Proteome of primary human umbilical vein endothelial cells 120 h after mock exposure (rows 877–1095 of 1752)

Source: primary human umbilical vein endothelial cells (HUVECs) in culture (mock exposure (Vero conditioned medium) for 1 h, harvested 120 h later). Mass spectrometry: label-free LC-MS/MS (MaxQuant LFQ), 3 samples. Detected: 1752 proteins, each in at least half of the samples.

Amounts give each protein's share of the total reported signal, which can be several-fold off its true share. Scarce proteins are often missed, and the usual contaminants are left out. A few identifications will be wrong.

| Gene | Name | Amount (ppm) | Detected in |
| --- | --- | --- | --- |
| CTSC | Dipeptidyl peptidase 1 | 100 | 3/3 |
| DENR | Density-regulated protein | 100 | 3/3 |
| LRRC47 | Leucine-rich repeat-containing protein 47 | 100 | 3/3 |
| GSTK1 | Glutathione S-transferase kappa 1 | 100 | 3/3 |
| ITGB3 | Integrin beta-3 | 100 | 3/3 |
| RAB1A | Ras-related protein Rab-1A | 100 | 3/3 |
| PHPT1 | 14 kDa phosphohistidine phosphatase | 100 | 3/3 |
| RALY | RNA-binding protein Raly | 100 | 3/3 |
| SAFB | Scaffold attachment factor B1 | 100 | 3/3 |
| CSNK2A1/CSNK2A3 | Casein kinase II subunit alpha | 100 | 3/3 |
| GDI1 | Rab GDP dissociation inhibitor alpha | 100 | 3/3 |
| PAPSS2 | Bifunctional 3'-phosphoadenosine 5'-phosphosulfate synthase 2 | 100 | 3/3 |
| DDX6 | Probable ATP-dependent RNA helicase DDX6 | 100 | 3/3 |
| MIX23 | Protein MIX23 | 100 | 3/3 |
| SF1 | Splicing factor 1 | 100 | 3/3 |
| PAFAH1B1 | Platelet-activating factor acetylhydrolase IB subunit beta | 100 | 3/3 |
| PSMA2 | Proteasome subunit alpha type-2 | 100 | 3/3 |
| H1-10 | Histone H1.10 | 99 | 3/3 |
| UPF1 | Regulator of nonsense transcripts 1 | 99 | 3/3 |
| IGF2BP2 | Insulin-like growth factor 2 mRNA-binding protein 2 | 99 | 3/3 |
| MRPL12 | Large ribosomal subunit protein bL12m | 99 | 3/3 |
| RBM14 | RNA-binding protein 14 | 99 | 3/3 |
| KLC1 | Kinesin light chain 1 | 99 | 3/3 |
| TXNDC17 | Thioredoxin domain-containing protein 17 | 98 | 3/3 |
| LSM8 | U6 snRNA-associated Sm-like protein LSm8 | 98 | 3/3 |
| RCC1 | Regulator of chromosome condensation | 98 | 3/3 |
| TRAP1 | Heat shock protein 75 kDa, mitochondrial | 98 | 3/3 |
| DHX15 | ATP-dependent RNA helicase DHX15 | 97 | 3/3 |
| MAP2K1 | Dual specificity mitogen-activated protein kinase kinase 1 | 97 | 3/3 |
| JPT2 | Jupiter microtubule associated homolog 2 | 97 | 3/3 |
| PRPF8 | Pre-mRNA-processing-splicing factor 8 | 97 | 3/3 |
| EDF1 | Endothelial differentiation-related factor 1 | 97 | 3/3 |
| EIF3D | Eukaryotic translation initiation factor 3 subunit D | 97 | 3/3 |
| SRP72 | Signal recognition particle subunit SRP72 | 97 | 3/3 |
| ADH5 | Alcohol dehydrogenase class-3 | 97 | 3/3 |
| PRMT1 | Protein arginine N-methyltransferase 1 | 96 | 3/3 |
| LONP1 | Lon protease homolog, mitochondrial | 95 | 3/3 |
| XPO1 | Exportin-1 | 95 | 3/3 |
| CAPG | Macrophage-capping protein | 95 | 3/3 |
| CLTB | Clathrin light chain B | 95 | 3/3 |
| PYCR1 | Pyrroline-5-carboxylate reductase 1, mitochondrial | 95 | 3/3 |
| MAPRE2 | Microtubule-associated protein RP/EB family member 2 | 95 | 3/3 |
| NPM3 | Nucleoplasmin-3 | 95 | 3/3 |
| SLC16A1 | Monocarboxylate transporter 1 | 95 | 3/3 |
| SNRPN/SNRPB | Small nuclear ribonucleoprotein-associated protein N | 94 | 3/3 |
| DNAJC8 | DnaJ homolog subfamily C member 8 | 94 | 3/3 |
| ITGAV | Integrin alpha-V | 94 | 3/3 |
| TSPO | Translocator protein | 94 | 3/3 |
| PUF60 | Poly(U)-binding-splicing factor PUF60 | 93 | 3/3 |
| CTBP1 | C-terminal-binding protein 1 | 93 | 3/3 |
| ITGA2 | Integrin alpha-2 | 93 | 3/3 |
| ATL3 | Atlastin-3 | 92 | 3/3 |
| FADD | FAS-associated death domain protein | 92 | 3/3 |
| ADSL | Adenylosuccinate lyase | 92 | 3/3 |
| PSMB5 | Proteasome subunit beta type-5 | 92 | 3/3 |
| PSMB6 | Proteasome subunit beta type-6 | 92 | 3/3 |
| SLC25A6 | ADP/ATP translocase 3 | 92 | 3/3 |
| FARSA | Phenylalanine--tRNA ligase alpha subunit | 91 | 3/3 |
| PDCD4 | Programmed cell death protein 4 | 90 | 3/3 |
| RAE1 | mRNA export factor RAE1 | 90 | 3/3 |
| ANXA7 | Annexin A7 | 89 | 3/3 |
| PPP1R2/PPP1R2B | Protein phosphatase inhibitor 2 | 89 | 3/3 |
| HNRNPA0 | Heterogeneous nuclear ribonucleoprotein A0 | 89 | 3/3 |
| STX12 | Syntaxin-12 | 89 | 3/3 |
| TXNDC12 | Thioredoxin domain-containing protein 12 | 89 | 3/3 |
| ATP5ME | ATP synthase F(0) complex subunit e, mitochondrial | 88 | 3/3 |
| LTBP1 | Latent-transforming growth factor beta-binding protein 1 | 88 | 3/3 |
| SRP9 | Signal recognition particle 9 kDa protein | 88 | 3/3 |
| FAU | Ubiquitin-like FUBI-ribosomal protein eS30 fusion protein | 88 | 3/3 |
| GRB2 | Growth factor receptor-bound protein 2 | 88 | 3/3 |
| SEC24D | Protein transport protein Sec24D | 87 | 3/3 |
| PAWR | PRKC apoptosis WT1 regulator protein | 87 | 3/3 |
| PPP1CB | Serine/threonine-protein phosphatase PP1-beta catalytic subunit | 87 | 3/3 |
| RNPS1 | RNA-binding protein with serine-rich domain 1 | 86 | 3/3 |
| FKBP10 | Peptidyl-prolyl cis-trans isomerase FKBP10 | 86 | 3/3 |
| IGF2BP1 | Insulin-like growth factor 2 mRNA-binding protein 1 | 86 | 3/3 |
| EIF3L | Eukaryotic translation initiation factor 3 subunit L | 86 | 3/3 |
| CHMP5 | Charged multivesicular body protein 5 | 86 | 3/3 |
| HK1 | Hexokinase-1 | 86 | 3/3 |
| QARS1 | Glutamine--tRNA ligase | 85 | 3/3 |
| GSR | Glutathione reductase, mitochondrial | 85 | 3/3 |
| CPNE1 | Copine-1 | 85 | 3/3 |
| NOP58 | Nucleolar protein 58 | 85 | 3/3 |
| SYNPO | Synaptopodin | 85 | 3/3 |
| TOP1 | DNA topoisomerase 1 | 85 | 3/3 |
| MALRD1 | MAM and LDL-receptor class A domain-containing protein 1 | 84 | 2/3 |
| HSP90AB2P | Putative heat shock protein HSP 90-beta 2 | 84 | 3/3 |
| SRSF4 | Serine/arginine-rich splicing factor 4 | 84 | 3/3 |
| PPT1 | Palmitoyl-protein thioesterase 1 | 84 | 3/3 |
| ADRM1 | Proteasomal ubiquitin receptor ADRM1 | 84 | 3/3 |
| PSMD12 | 26S proteasome non-ATPase regulatory subunit 12 | 83 | 3/3 |
| TIMM44 | Mitochondrial import inner membrane translocase subunit TIM44 | 83 | 3/3 |
| TAX1BP3 | Tax1-binding protein 3 | 83 | 3/3 |
| GET3 | ATPase GET3 | 83 | 3/3 |
| BUB3 | Mitotic checkpoint protein BUB3 | 83 | 3/3 |
| SAE1 | SUMO-activating enzyme subunit 1 | 82 | 3/3 |
| PGLS | 6-phosphogluconolactonase | 82 | 3/3 |
| ARL6IP5 | PRA1 family protein 3 | 82 | 3/3 |
| CNBP | CCHC-type zinc finger nucleic acid binding protein | 82 | 3/3 |
| FAM107B | Protein FAM107B | 81 | 3/3 |
| WWTR1 | WW domain-containing transcription regulator protein 1 | 81 | 3/3 |
| PPP3CA | Protein phosphatase 3 catalytic subunit alpha | 81 | 3/3 |
| PPM1G | Protein phosphatase 1G | 81 | 3/3 |
| LARP1 | La-related protein 1 | 81 | 3/3 |
| NAPA | Alpha-soluble NSF attachment protein | 81 | 3/3 |
| NUP93 | Nuclear pore complex protein Nup93 | 81 | 3/3 |
| CHORDC1 | Cysteine and histidine-rich domain-containing protein 1 | 80 | 3/3 |
| RBM39 | RNA-binding protein 39 | 80 | 3/3 |
| ERO1A | ERO1-like protein alpha | 80 | 3/3 |
| RELA | Transcription factor p65 | 80 | 3/3 |
| FXR1 | RNA-binding protein FXR1 | 80 | 3/3 |
| PSMD9 | 26S proteasome non-ATPase regulatory subunit 9 | 80 | 3/3 |
| RSL1D1 | Ribosomal L1 domain-containing protein 1 | 80 | 3/3 |
| COPS3 | COP9 signalosome complex subunit 3 | 80 | 3/3 |
| LYAR | Cell growth-regulating nucleolar protein | 80 | 3/3 |
| QDPR | Dihydropteridine reductase | 80 | 3/3 |
| DKC1 | H/ACA ribonucleoprotein complex subunit DKC1 | 79 | 3/3 |
| TES | Testin | 79 | 3/3 |
| MTDH | Protein LYRIC | 79 | 3/3 |
| COPS4 | COP9 signalosome complex subunit 4 | 79 | 3/3 |
| LAMTOR5 | Ragulator complex protein LAMTOR5 | 79 | 3/3 |
| SARS1 | Serine--tRNA ligase, cytoplasmic | 79 | 3/3 |
| FARSB | Phenylalanine--tRNA ligase beta subunit | 79 | 3/3 |
| PALLD | Palladin | 79 | 3/3 |
| YTHDF2 | YTH domain-containing family protein 2 | 79 | 3/3 |
| BCAT2 | Branched-chain-amino-acid aminotransferase, mitochondrial | 78 | 3/3 |
| NNT | NAD(P) transhydrogenase, mitochondrial | 78 | 3/3 |
| COPS2 | COP9 signalosome complex subunit 2 | 78 | 3/3 |
| MAP1S | Microtubule-associated protein 1S | 78 | 3/3 |
| CD93 | Complement component C1q receptor | 77 | 3/3 |
| BID | BH3-interacting domain death agonist | 77 | 3/3 |
| CAT | Catalase | 77 | 3/3 |
| ATP2B4 | Plasma membrane calcium-transporting ATPase 4 | 76 | 3/3 |
| COPS5 | COP9 signalosome complex subunit 5 | 76 | 3/3 |
| CD109 | CD109 antigen | 76 | 3/3 |
| AP2A2 | AP-2 complex subunit alpha-2 | 76 | 3/3 |
| DBI | Acyl-CoA-binding protein | 76 | 3/3 |
| DDX19A | ATP-dependent RNA helicase DDX19A | 76 | 3/3 |
| NQO1 | NAD(P)H dehydrogenase [quinone] 1 | 76 | 3/3 |
| COMT | Catechol O-methyltransferase | 75 | 3/3 |
| SERF2 | Small EDRK-rich factor 2 | 75 | 3/3 |
| PPA2 | Inorganic pyrophosphatase 2, mitochondrial | 75 | 3/3 |
| CSTB | Cystatin-B | 75 | 3/3 |
| TOR1AIP1 | Torsin-1A-interacting protein 1 | 75 | 3/3 |
| NDUFS1 | NADH-ubiquinone oxidoreductase 75 kDa subunit, mitochondrial | 75 | 3/3 |
| SUN2 | SUN domain-containing protein 2 | 75 | 3/3 |
| CCDC50 | Coiled-coil domain-containing protein 50 | 74 | 3/3 |
| RRAS | Ras-related protein R-Ras | 74 | 3/3 |
| USP14 | Ubiquitin carboxyl-terminal hydrolase 14 | 74 | 3/3 |
| SNX1 | Sorting nexin-1 | 74 | 3/3 |
| LUZP1 | Leucine zipper protein 1 | 74 | 3/3 |
| FHL3 | Four and a half LIM domains protein 3 | 74 | 3/3 |
| TPP1 | Tripeptidyl-peptidase 1 | 73 | 3/3 |
| UBE2I | SUMO-conjugating enzyme UBC9 | 73 | 3/3 |
| GNG12 | Guanine nucleotide-binding protein G(I)/G(S)/G(O) subunit gamma-12 | 73 | 3/3 |
| CZIB | CXXC motif containing zinc binding protein | 72 | 3/3 |
| FERMT2 | Fermitin family homolog 2 | 72 | 3/3 |
| CASK | Peripheral plasma membrane protein CASK | 72 | 2/3 |
| EMD | Emerin | 72 | 3/3 |
| PSMD5 | 26S proteasome non-ATPase regulatory subunit 5 | 71 | 3/3 |
| OXCT1 | Succinyl-CoA:3-ketoacid coenzyme A transferase 1, mitochondrial | 71 | 3/3 |
| SNCG | Gamma-synuclein | 71 | 3/3 |
| IDH3A | Isocitrate dehydrogenase [NAD] subunit alpha, mitochondrial | 71 | 3/3 |
| DNPH1 | 5-hydroxymethyl-dUMP N-hydrolase | 71 | 3/3 |
| SUPT16H | FACT complex subunit SPT16 | 70 | 3/3 |
| SART1 | U4/U6.U5 tri-snRNP-associated protein 1 | 70 | 3/3 |
| ATP5PD | ATP synthase peripheral stalk subunit d, mitochondrial | 70 | 3/3 |
| FLII | Protein flightless-1 homolog | 70 | 3/3 |
| TINAGL1 | Tubulointerstitial nephritis antigen-like | 70 | 3/3 |
| SQSTM1 | Sequestosome-1 | 70 | 3/3 |
| SUCLG2 | Succinate--CoA ligase [GDP-forming] subunit beta, mitochondrial | 70 | 3/3 |
| PDCD6 | Programmed cell death protein 6 | 70 | 3/3 |
| BCLAF1 | Bcl-2-associated transcription factor 1 | 70 | 3/3 |
| PFDN6 | Prefoldin subunit 6 | 70 | 3/3 |
| FAM120A | Constitutive coactivator of PPAR-gamma-like protein 1 | 69 | 3/3 |
| MTAP | S-methyl-5'-thioadenosine phosphorylase | 69 | 3/3 |
| BCAP31 | B-cell receptor-associated protein 31 | 69 | 3/3 |
| ARFGAP1 | ADP-ribosylation factor GTPase-activating protein 1 | 69 | 3/3 |
| LYPLA1 | Acyl-protein thioesterase 1 | 69 | 3/3 |
| MAP4K4 | Mitogen-activated protein kinase kinase kinase kinase 4 | 69 | 3/3 |
| FLOT2 | Flotillin-2 | 68 | 3/3 |
| MAPK3 | Mitogen-activated protein kinase 3 | 68 | 3/3 |
| NOMO3/NOMO1/NOMO2 | BOS complex subunit NOMO3 | 67 | 3/3 |
| ACBD3 | Golgi resident protein GCP60 | 67 | 3/3 |
| CSNK2A2 | Casein kinase II subunit alpha' | 67 | 3/3 |
| ALDH7A1 | Alpha-aminoadipic semialdehyde dehydrogenase | 67 | 3/3 |
| TIMM9 | Mitochondrial import inner membrane translocase subunit Tim9 | 67 | 3/3 |
| COL5A1 | Collagen alpha-1(V) chain | 67 | 3/3 |
| CPSF6 | Cleavage and polyadenylation specificity factor subunit 6 | 66 | 3/3 |
| PITPNB | Phosphatidylinositol transfer protein beta isoform | 66 | 3/3 |
| AGRN | Agrin | 66 | 3/3 |
| ADAR | Double-stranded RNA-specific adenosine deaminase | 66 | 3/3 |
| AAK1 | AP2-associated protein kinase 1 | 66 | 3/3 |
| PSMB3 | Proteasome subunit beta type-3 | 66 | 3/3 |
| SH3BGRL | Adapter SH3BGRL | 65 | 3/3 |
| DDOST | Dolichyl-diphosphooligosaccharide--protein glycosyltransferase 48 kDa subunit | 65 | 3/3 |
| FHL1 | Four and a half LIM domains protein 1 | 65 | 3/3 |
| SP100 | Nuclear autoantigen Sp-100 | 65 | 3/3 |
| KLC4 | Kinesin light chain 4 | 65 | 2/3 |
| DDX21 | Nucleolar RNA helicase 2 | 65 | 3/3 |
| DYNLT1 | Dynein light chain Tctex-type 1 | 65 | 3/3 |
| SEPTIN9 | Septin-9 | 65 | 3/3 |
| AK2 | Adenylate kinase 2, mitochondrial | 64 | 3/3 |
| BLVRB | Flavin reductase (NADPH) | 64 | 3/3 |
| NPLOC4 | Nuclear protein localization protein 4 homolog | 64 | 3/3 |
| PGM3 | Phosphoacetylglucosamine mutase | 64 | 3/3 |
| COLGALT1 | Procollagen galactosyltransferase 1 | 64 | 3/3 |
| HPRT1 | Hypoxanthine-guanine phosphoribosyltransferase | 64 | 3/3 |
| BTF3 | Transcription factor BTF3 | 64 | 3/3 |
| DAP | Death-associated protein 1 | 64 | 3/3 |
| CUL4B | Cullin-4B | 63 | 3/3 |
| OAT | Ornithine aminotransferase, mitochondrial | 63 | 3/3 |
| PGAM5 | Serine/threonine-protein phosphatase PGAM5, mitochondrial | 63 | 3/3 |
| JUP | Junction plakoglobin | 63 | 3/3 |
| NPTN | Neuroplastin | 63 | 3/3 |
| GCN1 | Stalled ribosome sensor GCN1 | 63 | 3/3 |
| HEBP2 | Heme-binding protein 2 | 63 | 3/3 |
| ACO1 | Cytoplasmic aconitate hydratase | 63 | 3/3 |
| DDX42 | ATP-dependent RNA helicase DDX42 | 62 | 3/3 |